== PF3D7_0731500 (Erythrocyte binding antigen-175), Plasmodium falciparum ==

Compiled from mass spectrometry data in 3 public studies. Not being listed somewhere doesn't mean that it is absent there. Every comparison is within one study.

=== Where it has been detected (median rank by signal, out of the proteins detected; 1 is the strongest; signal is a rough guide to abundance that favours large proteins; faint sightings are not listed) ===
gametocytes; #1100 of 4300 (1 study)
cultured cells; #1700 of 3800 (2 studies, 1500 to 1900)
asexual blood stage (Plasmodium falciparum with Homo sapiens); #3200 of 5900 (1 study)

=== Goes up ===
DPL deletion vs wild type, day 9 [Plasmodium falciparum IGP2 gametocytes in cultured human red blood cells]: 1.7× (n=4)